# Oxidized PC, PE and PI species in human MDA-MB-231 cells treated 2 h with 10 µM iron(III) salophene complex 2 or vehicle

Here human MDA-MB-231 triple-negative breast cancer cells were given the highest tested dose of compound 2 for 2 h, against DMSO-treated cells. Compound 2 is one of three chlorido iron(III) salophene complexes that catalyse one-electron redox reactions and are reported to push cancer cells toward ferroptosis. Targeted mass spectrometry quantified phospholipids whose arachidonoyl or adrenoyl chain carries one, two or three added oxygens.

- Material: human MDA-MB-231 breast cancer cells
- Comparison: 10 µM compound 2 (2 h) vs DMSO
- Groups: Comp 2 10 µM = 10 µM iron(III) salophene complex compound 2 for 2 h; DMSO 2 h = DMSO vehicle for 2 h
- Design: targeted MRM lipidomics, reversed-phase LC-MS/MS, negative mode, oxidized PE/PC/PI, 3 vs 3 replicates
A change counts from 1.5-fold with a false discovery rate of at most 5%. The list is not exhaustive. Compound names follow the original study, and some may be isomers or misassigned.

Of 33 compounds tested, 31 were higher and 1 lower in “Comp 2 10 µM” than in “DMSO 2 h”.

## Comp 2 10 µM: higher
molecule,factor,same_direction_in
PC 18:1/20:4;O3,98-fold,3/3
PE 18:0/22:4;O3 (tentative),84-fold,3/3
PI 18:0/20:4;O3,81-fold,3/3
PI 18:1/20:4;O2,78-fold,3/3
PC 16:0/20:4;O3,50-fold,3/3
PI 18:1/20:4;O3,48-fold,3/3
PC 18:0/20:4;O3,47-fold,3/3
PI 18:0/22:4;O3 (tentative),45-fold,3/3
PI 18:0/20:4;O2,34-fold,3/3
PE 18:1/20:4;O3,34-fold,3/3
PE 18:0/20:4;O3,27-fold,3/3
PI 18:1/20:4;O,21-fold,3/3
PC 16:0/22:4;O2 (tentative),20-fold,3/3
PI 18:0/22:4;O2 (tentative),18-fold,3/3
PC 18:1/20:4;O2,16-fold,3/3
PI 16:0/20:4;O,14-fold,3/3
PI 18:0/20:4;O,9.9-fold,3/3
PC 18:0/20:4;O2,8.9-fold,3/3
PE 16:0/20:4;O,8.2-fold,3/3
PE 18:1/20:4;O2,7.7-fold,3/3
PI 16:0/20:4;O3,7.5-fold,3/3
PE 18:0/20:4;O2,6.1-fold,3/3
PE 18:0/22:4;O2 (tentative),6-fold,3/3
PI 18:0/22:4;O,5.9-fold,3/3
PE 18:1/20:4;O,5.7-fold,3/3
PE 16:0/22:4;O,5.1-fold,3/3
PC 16:0/20:4;O,4.2-fold,3/3
PC 18:0/20:4;O,4-fold,3/3
PC 16:0/20:4;O2,3.8-fold,3/3
PC 18:1/20:4;O,3.2-fold,3/3
PE 18:0/20:4;O,2.8-fold,3/3

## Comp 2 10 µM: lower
name,factor,same_direction_in
PC 18:0/22:4;O,1.8-fold,3/3

The increases span PC, PE and PI, and PI species with two or three oxygens are prominent among the largest changes. Multiply oxygenated species generally rise more than singly oxygenated ones, as expected when hydroperoxides accumulate on polyunsaturated chains. The lone decrease is PC 18:0/22:4;O.